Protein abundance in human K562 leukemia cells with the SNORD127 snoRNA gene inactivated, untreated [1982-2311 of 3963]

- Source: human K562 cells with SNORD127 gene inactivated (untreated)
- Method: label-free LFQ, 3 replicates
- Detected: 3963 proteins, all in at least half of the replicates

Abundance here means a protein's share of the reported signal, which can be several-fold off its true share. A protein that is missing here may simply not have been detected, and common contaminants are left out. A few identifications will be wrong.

| Gene | Protein name | Amount (ppm) | Found in |
| --- | --- | --- | --- |
| TPD52L2 | Tumor protein D54 | 60 | 3/3 |
| PRKAR2A | cAMP-dependent protein kinase type II-alpha regulatory subunit | 60 | 3/3 |
| POLRMT | DNA-directed RNA polymerase, mitochondrial | 60 | 3/3 |
| STRN | Striatin | 60 | 3/3 |
| IWS1 | Protein IWS1 homolog | 60 | 3/3 |
| DHRS11 | Dehydrogenase/reductase SDR family member 11 | 60 | 3/3 |
| PAPOLA | Poly(A) polymerase alpha | 59 | 3/3 |
| CPSF1 | Cleavage and polyadenylation specificity factor subunit 1 | 59 | 3/3 |
| DDX24 | ATP-dependent RNA helicase DDX24 | 59 | 3/3 |
| FAM98A | Protein FAM98A | 59 | 3/3 |
| ALG8 | Dolichyl pyrophosphate Glc1Man9GlcNAc2 alpha-1,3-glucosyltransferase | 59 | 3/3 |
| CFAP20 | Cilia- and flagella-associated protein 20 | 59 | 3/3 |
| PUM3 | Pumilio homolog 3 | 59 | 3/3 |
| LARP4 | La-related protein 4 | 59 | 3/3 |
| HIBCH | 3-hydroxyisobutyryl-CoA hydrolase, mitochondrial | 59 | 3/3 |
| RNASEH2A | Ribonuclease H2 subunit A | 59 | 3/3 |
| LIMS1 | LIM and senescent cell antigen-like-containing domain protein 1 | 59 | 3/3 |
| IMP4 | U3 small nucleolar ribonucleoprotein protein IMP4 | 59 | 3/3 |
| TRIM33 | E3 ubiquitin-protein ligase TRIM33 | 59 | 3/3 |
| TSC22D4 | TSC22 domain family protein 4 | 59 | 3/3 |
| MRPL39 | Large ribosomal subunit protein mL39 | 59 | 3/3 |
| DNAJC2 | DnaJ homolog subfamily C member 2 | 59 | 3/3 |
| YTHDC1 | YTH domain-containing protein 1 | 59 | 3/3 |
| TACO1 | Translational activator of cytochrome c oxidase 1 | 59 | 3/3 |
| TARS2 | Threonine--tRNA ligase, mitochondrial | 59 | 3/3 |
| RBBP6 | E3 ubiquitin-protein ligase RBBP6 | 59 | 3/3 |
| SCRIB | Protein scribble homolog | 59 | 3/3 |
| ZC3HC1 | Zinc finger C3HC-type protein 1 | 59 | 3/3 |
| SRCAP | Helicase SRCAP | 59 | 3/3 |
| NDUFB3 | NADH dehydrogenase [ubiquinone] 1 beta subcomplex subunit 3 | 59 | 3/3 |
| PPP4C | Serine/threonine-protein phosphatase 4 catalytic subunit | 59 | 3/3 |
| LSM7 | U6 snRNA-associated Sm-like protein LSm7 | 59 | 3/3 |
| AIP | AH receptor-interacting protein | 59 | 3/3 |
| AGL | Glycogen debranching enzyme | 59 | 3/3 |
| BCAP31 | B-cell receptor-associated protein 31 | 59 | 3/3 |
| CLIC2 | Chloride intracellular channel protein 2 | 59 | 3/3 |
| NOL6 | Nucleolar protein 6 | 59 | 3/3 |
| AAGAB | Alpha- and gamma-adaptin-binding protein p34 | 59 | 3/3 |
| RICTOR | Rapamycin-insensitive companion of mTOR | 58 | 3/3 |
| NAPG | Gamma-soluble NSF attachment protein | 58 | 3/3 |
| HM13 | Signal peptide peptidase | 58 | 3/3 |
| WDR26 | WD repeat-containing protein 26 | 58 | 3/3 |
| UTP20 | Small subunit processome component 20 homolog | 58 | 3/3 |
| PPP2R5D | Serine/threonine-protein phosphatase 2A 56 kDa regulatory subunit delta isoform | 58 | 3/3 |
| SIN3B | Paired amphipathic helix protein Sin3b | 58 | 2/3 |
| POFUT1 | GDP-fucose protein O-fucosyltransferase 1 | 58 | 3/3 |
| APOO | MICOS complex subunit MIC26 | 58 | 3/3 |
| NDUFAF3 | NADH dehydrogenase [ubiquinone] 1 alpha subcomplex assembly factor 3 | 58 | 3/3 |
| CC2D1A | Coiled-coil and C2 domain-containing protein 1A | 58 | 3/3 |
| MRPL45 | Large ribosomal subunit protein mL45 | 58 | 3/3 |
| PITPNA | Phosphatidylinositol transfer protein alpha isoform | 58 | 3/3 |
| MCTS1/MCTS2 | Malignant T-cell-amplified sequence 1 | 58 | 3/3 |
| TMED4 | Transmembrane emp24 domain-containing protein 4 | 58 | 3/3 |
| ARID1A | AT-rich interactive domain-containing protein 1A | 58 | 3/3 |
| PKP3 | Plakophilin-3 | 58 | 3/3 |
| LTN1 | E3 ubiquitin-protein ligase listerin | 58 | 3/3 |
| IKBKB | Inhibitor of nuclear factor kappa-B kinase subunit beta | 58 | 2/3 |
| ATP6V0A1 | V-type proton ATPase 116 kDa subunit a 1 | 58 | 3/3 |
| ATG7 | Ubiquitin-like modifier-activating enzyme ATG7 | 58 | 3/3 |
| ACSL4 | Long-chain-fatty-acid--CoA ligase 4 | 58 | 3/3 |
| POLR1E | DNA-directed RNA polymerase I subunit RPA49 | 58 | 3/3 |
| LYN | Tyrosine-protein kinase Lyn | 58 | 3/3 |
| CSTF3 | Cleavage stimulation factor subunit 3 | 58 | 3/3 |
| C9orf78 | Splicing factor C9orf78 | 58 | 3/3 |
| NDUFS8 | NADH dehydrogenase [ubiquinone] iron-sulfur protein 8, mitochondrial | 58 | 3/3 |
| AGFG1 | Arf-GAP domain and FG repeat-containing protein 1 | 58 | 3/3 |
| BMP2K | BMP-2-inducible protein kinase | 58 | 3/3 |
| AP2S1 | AP-2 complex subunit sigma | 57 | 3/3 |
| SEPTIN5 | Septin-5 | 57 | 3/3 |
| WIPI2 | WD repeat domain phosphoinositide-interacting protein 2 | 57 | 3/3 |
| UBR1 | E3 ubiquitin-protein ligase UBR1 | 57 | 3/3 |
| LEO1 | RNA polymerase-associated protein LEO1 | 57 | 3/3 |
| CHCHD2/CHCHD2P9 | Coiled-coil-helix-coiled-coil-helix domain-containing protein 2 | 57 | 3/3 |
| H2BC1 | Histone H2B type 1-A | 57 | 3/3 |
| PAIP1 | Polyadenylate-binding protein-interacting protein 1 | 57 | 3/3 |
| CASP6 | Caspase-6 | 57 | 3/3 |
| COPS8 | COP9 signalosome complex subunit 8 | 57 | 3/3 |
| LSS | Lanosterol synthase | 57 | 3/3 |
| CWC15 | Spliceosome-associated protein CWC15 homolog | 57 | 3/3 |
| GALK2 | N-acetylgalactosamine kinase | 57 | 3/3 |
| TXNIP | Thioredoxin-interacting protein | 57 | 3/3 |
| AARS2 | Alanine--tRNA ligase, mitochondrial | 57 | 3/3 |
| ELOVL5 | Very long chain fatty acid elongase 5 | 57 | 3/3 |
| CREB1 | Cyclic AMP-responsive element-binding protein 1 | 57 | 3/3 |
| ARFGAP1 | ADP-ribosylation factor GTPase-activating protein 1 | 57 | 3/3 |
| POLR2A | DNA-directed RNA polymerase II subunit RPB1 | 57 | 3/3 |
| EED | Polycomb protein EED | 57 | 3/3 |
| PAF1 | RNA polymerase II-associated factor 1 homolog | 57 | 3/3 |
| PSMF1 | Proteasome inhibitor PI31 subunit | 57 | 3/3 |
| TM9SF3 | Transmembrane 9 superfamily member 3 | 57 | 3/3 |
| LACTB2 | Endoribonuclease LACTB2 | 57 | 3/3 |
| HERC2 | E3 ubiquitin-protein ligase HERC2 | 57 | 3/3 |
| CHD1 | Chromodomain-helicase-DNA-binding protein 1 | 57 | 3/3 |
| ARL6IP4 | ADP-ribosylation factor-like protein 6-interacting protein 4 | 57 | 3/3 |
| FAM50A | Protein FAM50A | 57 | 3/3 |
| SEPHS1 | Selenide, water dikinase 1 | 57 | 3/3 |
| SESN2 | Sestrin-2 | 57 | 3/3 |
| RSRC2 | Arginine/serine-rich coiled-coil protein 2 | 56 | 3/3 |
| TXNDC12 | Thioredoxin domain-containing protein 12 | 56 | 3/3 |
| TOMM34 | Mitochondrial import receptor subunit TOM34 | 56 | 3/3 |
| ABHD16A | Phosphatidylserine lipase ABHD16A | 56 | 3/3 |
| USP24 | Ubiquitin carboxyl-terminal hydrolase 24 | 56 | 3/3 |
| NUDT1 | Oxidized purine nucleoside triphosphate hydrolase | 56 | 3/3 |
| KIDINS220 | Kinase D-interacting substrate of 220 kDa | 56 | 3/3 |
| MDN1 | Midasin | 56 | 3/3 |
| ACOX1 | Peroxisomal acyl-coenzyme A oxidase 1 | 56 | 3/3 |
| TP53BP1 | TP53-binding protein 1 | 56 | 3/3 |
| OSTF1 | Osteoclast-stimulating factor 1 | 56 | 3/3 |
| UFL1 | E3 UFM1-protein ligase 1 | 56 | 3/3 |
| MAVS | Mitochondrial antiviral-signaling protein | 56 | 3/3 |
| CNOT3 | CCR4-NOT transcription complex subunit 3 | 56 | 3/3 |
| PTGES2 | Prostaglandin E synthase 2 | 56 | 3/3 |
| ACYP1 | Acylphosphatase-1 | 56 | 3/3 |
| SCFD1 | Sec1 family domain-containing protein 1 | 56 | 3/3 |
| ZCCHC8 | Zinc finger CCHC domain-containing protein 8 | 56 | 3/3 |
| ANKLE2 | Ankyrin repeat and LEM domain-containing protein 2 | 56 | 2/3 |
| KEAP1 | Kelch-like ECH-associated protein 1 | 56 | 3/3 |
| PTDSS1 | Phosphatidylserine synthase 1 | 56 | 3/3 |
| HPCAL1/HPCA | Hippocalcin-like protein 1 | 56 | 3/3 |
| RNF126 | E3 ubiquitin-protein ligase RNF126 | 56 | 3/3 |
| TM9SF2 | Transmembrane 9 superfamily member 2 | 55 | 3/3 |
| ATOX1 | Copper transport protein ATOX1 | 55 | 3/3 |
| PLK1 | Serine/threonine-protein kinase PLK1 | 55 | 3/3 |
| GEMIN4 | Gem-associated protein 4 | 55 | 3/3 |
| CCNB1 | G2/mitotic-specific cyclin-B1 | 55 | 3/3 |
| TELO2 | Telomere length regulation protein TEL2 homolog | 55 | 3/3 |
| ANKHD1 | Ankyrin repeat and KH domain-containing protein 1 | 55 | 3/3 |
| PBDC1 | Protein PBDC1 | 55 | 3/3 |
| ACSS2 | Acetyl-coenzyme A synthetase, cytoplasmic | 55 | 3/3 |
| NDC1 | Nucleoporin NDC1 | 55 | 3/3 |
| KDM2A | Lysine-specific demethylase 2A | 55 | 3/3 |
| SHPK | Sedoheptulokinase | 55 | 3/3 |
| ATP5IF1 | ATPase inhibitor, mitochondrial | 55 | 3/3 |
| EFR3A | Protein EFR3 homolog A | 55 | 3/3 |
| KLC1 | Kinesin light chain 1 | 55 | 3/3 |
| NOP16 | Nucleolar protein 16 | 55 | 3/3 |
| CHML | Rab proteins geranylgeranyltransferase component A 2 | 55 | 3/3 |
| MEAK7 | MTOR-associated protein MEAK7 | 55 | 3/3 |
| SLC25A20 | Mitochondrial carnitine/acylcarnitine carrier protein | 55 | 3/3 |
| MRPL23 | Large ribosomal subunit protein uL23m | 55 | 3/3 |
| CTBP1 | C-terminal-binding protein 1 | 55 | 3/3 |
| ASAH1 | Acid ceramidase | 55 | 3/3 |
| MRPL37 | Large ribosomal subunit protein mL37 | 55 | 3/3 |
| LRWD1 | Leucine-rich repeat and WD repeat-containing protein 1 | 55 | 3/3 |
| JMJD6 | Bifunctional arginine demethylase and lysyl-hydroxylase JMJD6 | 55 | 3/3 |
| DDX54 | ATP-dependent RNA helicase DDX54 | 55 | 3/3 |
| NOL7 | U3 small nucleolar RNA-associated protein NOL7 | 54 | 3/3 |
| UGDH | UDP-glucose 6-dehydrogenase | 54 | 3/3 |
| TTC4 | Tetratricopeptide repeat protein 4 | 54 | 3/3 |
| NUP188 | Nucleoporin NUP188 | 54 | 3/3 |
| GTF2E1 | General transcription factor IIE subunit 1 | 54 | 3/3 |
| CDC27 | Cell division cycle protein 27 homolog | 54 | 3/3 |
| FASTKD2 | FAST kinase domain-containing protein 2, mitochondrial | 54 | 3/3 |
| AARSD1 | Alanyl-tRNA editing protein Aarsd1 | 54 | 3/3 |
| CMTR1 | Cap-specific mRNA (nucleoside-2'-O-)-methyltransferase 1 | 54 | 3/3 |
| MED17 | Mediator of RNA polymerase II transcription subunit 17 | 54 | 3/3 |
| HTATSF1 | 17S U2 SnRNP complex component HTATSF1 | 54 | 3/3 |
| CDK5 | Cyclin-dependent kinase 5 | 54 | 3/3 |
| CPT2 | Carnitine O-palmitoyltransferase 2, mitochondrial | 54 | 3/3 |
| AFDN | Afadin | 54 | 3/3 |
| GPKOW | G-patch domain and KOW motifs-containing protein | 54 | 3/3 |
| LSM12 | Protein LSM12 | 54 | 3/3 |
| RAB3GAP1 | Rab3 GTPase-activating protein catalytic subunit | 54 | 3/3 |
| OGFOD1 | Prolyl 3-hydroxylase OGFOD1 | 54 | 3/3 |
| GAN | Gigaxonin | 54 | 3/3 |
| ASF1A | Histone chaperone ASF1A | 54 | 3/3 |
| GATAD2B | Transcriptional repressor p66-beta | 54 | 3/3 |
| SPAG5 | Sperm-associated antigen 5 | 53 | 3/3 |
| DHX16 | Pre-mRNA-splicing factor ATP-dependent RNA helicase DHX16 | 53 | 3/3 |
| VTA1 | Vacuolar protein sorting-associated protein VTA1 homolog | 53 | 3/3 |
| TOP3A | DNA topoisomerase 3-alpha | 53 | 3/3 |
| YKT6 | Synaptobrevin homolog YKT6 | 53 | 3/3 |
| GALK1 | Galactokinase | 53 | 3/3 |
| F11R | Junctional adhesion molecule A | 53 | 3/3 |
| PAAF1 | Proteasomal ATPase-associated factor 1 | 53 | 3/3 |
| EML2 | Echinoderm microtubule-associated protein-like 2 | 53 | 3/3 |
| DHRS2 | Dehydrogenase/reductase SDR family member 2, mitochondrial | 53 | 3/3 |
| MYO18A | Unconventional myosin-XVIIIa | 53 | 3/3 |
| XRCC1 | DNA repair protein XRCC1 | 53 | 3/3 |
| UBQLN2 | Ubiquilin-2 | 53 | 3/3 |
| SIGMAR1 | Sigma non-opioid intracellular receptor 1 | 53 | 3/3 |
| RDX | Radixin | 53 | 3/3 |
| CYFIP1 | Cytoplasmic FMR1-interacting protein 1 | 53 | 3/3 |
| RAP2C | Ras-related protein Rap-2c | 53 | 2/3 |
| TMED2 | Transmembrane emp24 domain-containing protein 2 | 53 | 3/3 |
| MRPS5 | Small ribosomal subunit protein uS5m | 53 | 3/3 |
| GSK3A | Glycogen synthase kinase-3 alpha | 53 | 3/3 |
| REXO4 | RNA exonuclease 4 | 53 | 3/3 |
| MRPS7 | Small ribosomal subunit protein uS7m | 53 | 2/3 |
| POLR1G | DNA-directed RNA polymerase I subunit RPA34 | 53 | 3/3 |
| ME1 | NADP-dependent malic enzyme | 52 | 3/3 |
| RAB5A | Ras-related protein Rab-5A | 52 | 3/3 |
| NT5DC1 | 5'-nucleotidase domain-containing protein 1 | 52 | 3/3 |
| EXOC2 | Exocyst complex component 2 | 52 | 3/3 |
| RAB8A | Ras-related protein Rab-8A | 52 | 3/3 |
| CAPG | Macrophage-capping protein | 52 | 3/3 |
| CCDC71L | Coiled-coil domain-containing protein 71L | 52 | 3/3 |
| CSTF2 | Cleavage stimulation factor subunit 2 | 52 | 3/3 |
| PGLS | 6-phosphogluconolactonase | 52 | 3/3 |
| RPRD1B | Regulation of nuclear pre-mRNA domain-containing protein 1B | 52 | 3/3 |
| STIM1 | Stromal interaction molecule 1 | 52 | 3/3 |
| FDFT1 | Squalene synthase | 52 | 3/3 |
| PDE12 | 2',5'-phosphodiesterase 12 | 52 | 3/3 |
| CLPTM1L | Lipid scramblase CLPTM1L | 52 | 3/3 |
| YME1L1 | ATP-dependent zinc metalloprotease YME1L1 | 52 | 3/3 |
| ZNF787 | Zinc finger protein 787 | 52 | 3/3 |
| UBA3 | NEDD8-activating enzyme E1 catalytic subunit | 52 | 3/3 |
| SIN3A | Paired amphipathic helix protein Sin3a | 52 | 3/3 |
| MTHFR | Methylenetetrahydrofolate reductase (NADPH) | 52 | 3/3 |
| HEXIM1 | Protein HEXIM1 | 52 | 3/3 |
| SMN1 | Survival motor neuron protein | 52 | 3/3 |
| CNP | 2',3'-cyclic-nucleotide 3'-phosphodiesterase | 52 | 3/3 |
| ARHGAP1 | Rho GTPase-activating protein 1 | 52 | 3/3 |
| COA7 | Cytochrome c oxidase assembly factor 7 | 52 | 3/3 |
| TMEM38B | Trimeric intracellular cation channel type B | 52 | 3/3 |
| LIG3 | DNA ligase 3 | 51 | 3/3 |
| TTC27 | Tetratricopeptide repeat protein 27 | 51 | 3/3 |
| RPUSD2 | Pseudouridylate synthase RPUSD2 | 51 | 3/3 |
| SNX5 | Sorting nexin-5 | 51 | 3/3 |
| HAX1 | HCLS1-associated protein X-1 | 51 | 3/3 |
| CSRP1 | Cysteine and glycine-rich protein 1 | 51 | 3/3 |
| FAM120A | Constitutive coactivator of PPAR-gamma-like protein 1 | 51 | 3/3 |
| UNC45A | Protein unc-45 homolog A | 51 | 3/3 |
| MRPS2 | Small ribosomal subunit protein uS2m | 51 | 3/3 |
| STAG2 | Cohesin subunit SA-2 | 51 | 3/3 |
| CTR9 | RNA polymerase-associated protein CTR9 homolog | 51 | 3/3 |
| TRMT1L | tRNA (guanine(27)-N(2))-dimethyltransferase | 51 | 3/3 |
| THG1L | Probable tRNA(His) guanylyltransferase | 51 | 3/3 |
| PCID2 | PCI domain-containing protein 2 | 51 | 3/3 |
| GNAS | Guanine nucleotide-binding protein G(s) subunit alpha isoforms short | 51 | 3/3 |
| MAGEB1 | Melanoma-associated antigen B1 | 51 | 3/3 |
| CCDC86 | Coiled-coil domain-containing protein 86 | 51 | 3/3 |
| EIF2B2 | Translation initiation factor eIF2B subunit beta | 51 | 3/3 |
| SF3B6 | Splicing factor 3B subunit 6 | 51 | 3/3 |
| GCDH | Glutaryl-CoA dehydrogenase, mitochondrial | 51 | 3/3 |
| MTIF2 | Translation initiation factor IF-2, mitochondrial | 51 | 3/3 |
| AFG2A | ATPase family gene 2 protein homolog A | 51 | 3/3 |
| POLR2G | DNA-directed RNA polymerase II subunit RPB7 | 51 | 3/3 |
| TRMT1 | tRNA (guanine(26)-N(2))-dimethyltransferase | 51 | 3/3 |
| ACOT9 | Acyl-coenzyme A thioesterase 9, mitochondrial | 51 | 3/3 |
| NIF3L1 | NIF3-like protein 1 | 51 | 3/3 |
| AKAP8 | A-kinase anchor protein 8 | 51 | 3/3 |
| TFIP11 | Tuftelin-interacting protein 11 | 51 | 3/3 |
| UCHL3 | Ubiquitin carboxyl-terminal hydrolase isozyme L3 | 51 | 3/3 |
| MRPL40 | Large ribosomal subunit protein mL40 | 51 | 3/3 |
| RIC8A | Chaperone Ric-8A | 51 | 3/3 |
| CAVIN2 | Caveolae-associated protein 2 | 51 | 3/3 |
| SEPTIN6 | Septin-6 | 50 | 3/3 |
| HMGN1 | Non-histone chromosomal protein HMG-14 | 50 | 3/3 |
| NDUFA12 | NADH dehydrogenase [ubiquinone] 1 alpha subcomplex subunit 12 | 50 | 3/3 |
| LSR | Lipolysis-stimulated lipoprotein receptor | 50 | 3/3 |
| SLC4A1AP | Kanadaptin | 50 | 3/3 |
| SLC27A2 | Long-chain fatty acid transport protein 2 | 50 | 3/3 |
| MRPS30 | Large ribosomal subunit protein mL65 | 50 | 3/3 |
| MAX | Protein max | 50 | 3/3 |
| ATP2A3 | Sarcoplasmic/endoplasmic reticulum calcium ATPase 3 | 50 | 3/3 |
| GOLGA3 | Golgin subfamily A member 3 | 50 | 3/3 |
| MAP4K4 | non-specific serine/threonine protein kinase | 50 | 3/3 |
| HMGCL | Hydroxymethylglutaryl-CoA lyase, mitochondrial | 50 | 3/3 |
| NLN | Neurolysin, mitochondrial | 50 | 3/3 |
| CCNK | Cyclin-K | 50 | 3/3 |
| RALB | Ras-related protein Ral-B | 50 | 3/3 |
| NDUFS6 | NADH dehydrogenase [ubiquinone] iron-sulfur protein 6, mitochondrial | 50 | 3/3 |
| YRDC | Threonylcarbamoyl-AMP synthase | 50 | 3/3 |
| MAP3K4 | Mitogen-activated protein kinase kinase kinase 4 | 50 | 3/3 |
| OSBPL8 | Oxysterol-binding protein-related protein 8 | 50 | 3/3 |
| FAM98B | Protein FAM98B | 50 | 3/3 |
| CLTA | Clathrin light chain A | 50 | 3/3 |
| QTRT1 | Queuine tRNA-ribosyltransferase catalytic subunit 1 | 50 | 3/3 |
| ADPRS | ADP-ribosylhydrolase ARH3 | 50 | 3/3 |
| TBC1D15 | TBC1 domain family member 15 | 50 | 3/3 |
| AQR | RNA helicase aquarius | 50 | 3/3 |
| CRYZL1 | Quinone oxidoreductase-like protein 1 | 50 | 3/3 |
| MPI | Mannose-6-phosphate isomerase | 50 | 3/3 |
| BCR | Breakpoint cluster region protein | 50 | 3/3 |
| CPSF4 | Cleavage and polyadenylation specificity factor subunit 4 | 49 | 3/3 |
| APMAP | Adipocyte plasma membrane-associated protein | 49 | 3/3 |
| TMEM70 | Transmembrane protein 70, mitochondrial | 49 | 3/3 |
| GRAP2 | GRB2-related adapter protein 2 | 49 | 3/3 |
| CBX1 | Chromobox protein homolog 1 | 49 | 3/3 |
| PKN1 | Serine/threonine-protein kinase N1 | 49 | 3/3 |
| COX6B1 | Cytochrome c oxidase subunit 6B1 | 49 | 3/3 |
| UBL4A | Ubiquitin-like protein 4A | 49 | 3/3 |
| HTATIP2 | Protein HTATIP2 | 49 | 3/3 |
| EMC10 | ER membrane protein complex subunit 10 | 49 | 3/3 |
| DUS3L | tRNA-dihydrouridine(47) synthase [NAD(P)(+)]-like | 49 | 3/3 |
| C1orf52 | UPF0690 protein C1orf52 | 49 | 3/3 |
| MAN2C1 | Alpha-mannosidase 2C1 | 49 | 2/3 |
| BROX | BRO1 domain-containing protein BROX | 49 | 3/3 |
| NOSIP | Nitric oxide synthase-interacting protein | 49 | 3/3 |
| LIN28B | Protein lin-28 homolog B | 49 | 3/3 |
| ARRB1 | Beta-arrestin-1 | 49 | 3/3 |
| EHD4 | EH domain-containing protein 4 | 49 | 3/3 |
| GTSF1 | Gametocyte-specific factor 1 | 49 | 3/3 |
| TMEM161A | Transmembrane protein 161A | 49 | 3/3 |
| CAB39 | Calcium-binding protein 39 | 49 | 3/3 |
| WDR44 | WD repeat-containing protein 44 | 49 | 3/3 |
| EFHD2 | EF-hand domain-containing protein D2 | 49 | 3/3 |
| MSI2 | RNA-binding protein Musashi homolog 2 | 48 | 3/3 |
| MMUT | Methylmalonyl-CoA mutase, mitochondrial | 48 | 3/3 |
| NDUFV2 | NADH dehydrogenase [ubiquinone] flavoprotein 2, mitochondrial | 48 | 3/3 |
| LPCAT1 | Lysophosphatidylcholine acyltransferase 1 | 48 | 3/3 |
| SOAT1 | Sterol O-acyltransferase 1 | 48 | 3/3 |
| SELENOI | Ethanolaminephosphotransferase 1 | 48 | 3/3 |
| PSME1 | Proteasome activator complex subunit 1 | 48 | 3/3 |
| GPD2 | Glycerol-3-phosphate dehydrogenase, mitochondrial | 48 | 3/3 |
| RALA | Ras-related protein Ral-A | 48 | 2/3 |
| UCK2 | Uridine-cytidine kinase 2 | 48 | 3/3 |
| MTX2 | Metaxin-2 | 48 | 3/3 |
| CDKAL1 | Threonylcarbamoyladenosine tRNA methylthiotransferase | 48 | 3/3 |
| TOE1 | Target of EGR1 protein 1 | 48 | 3/3 |
| NUBP1 | Cytosolic Fe-S cluster assembly factor NUBP1 | 48 | 3/3 |
| CNOT2 | CCR4-NOT transcription complex subunit 2 | 48 | 3/3 |
| DCAF16 | DDB1- and CUL4-associated factor 16 | 48 | 3/3 |
| TMUB1 | Transmembrane and ubiquitin-like domain-containing protein 1 | 48 | 3/3 |
| MCAM | Cell surface glycoprotein MUC18 | 48 | 3/3 |
| MTX1 | Metaxin-1 | 48 | 3/3 |
| XPC | DNA repair protein complementing XP-C cells | 48 | 3/3 |
| TXNRD2 | Thioredoxin reductase 2, mitochondrial | 48 | 3/3 |
| FBXO7 | F-box only protein 7 | 48 | 3/3 |
| DNAJC10 | DnaJ homolog subfamily C member 10 | 48 | 3/3 |
| ELP4 | Elongator complex protein 4 | 48 | 3/3 |
| PPP4R1 | Serine/threonine-protein phosphatase 4 regulatory subunit 1 | 48 | 3/3 |
| CLPB | Mitochondrial disaggregase | 48 | 3/3 |
| SLC38A5 | Sodium-coupled neutral amino acid transporter 5 | 48 | 3/3 |
| SCAMP1 | Secretory carrier-associated membrane protein 1 | 48 | 3/3 |
| REPIN1 | DNA-binding protein REPIN1 | 47 | 3/3 |
| WDR70 | WD repeat-containing protein 70 | 47 | 3/3 |
| RRP8 | Ribosomal RNA-processing protein 8 | 47 | 3/3 |
| NELFE | Negative elongation factor E | 47 | 3/3 |